Os06g0113900, Os06g0113900 protein, Oryza sativa

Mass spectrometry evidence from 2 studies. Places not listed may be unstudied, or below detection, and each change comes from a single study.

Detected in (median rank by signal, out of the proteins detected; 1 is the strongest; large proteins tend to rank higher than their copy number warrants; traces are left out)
shoot; #1300 of 4300 (1 study)
shoot (Oryza sativa with Rhizoctonia solani); #1300 of 4300 (1 study)
cultured cells; #1000 of 1900 (1 study)

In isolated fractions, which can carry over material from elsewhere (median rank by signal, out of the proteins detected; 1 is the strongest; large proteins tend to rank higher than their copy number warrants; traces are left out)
shoot, extracellular vesicles; #220 of 3900 (1 study)
shoot, extracellular vesicles (Oryza sativa with Rhizoctonia solani); #280 of 3300 (1 study)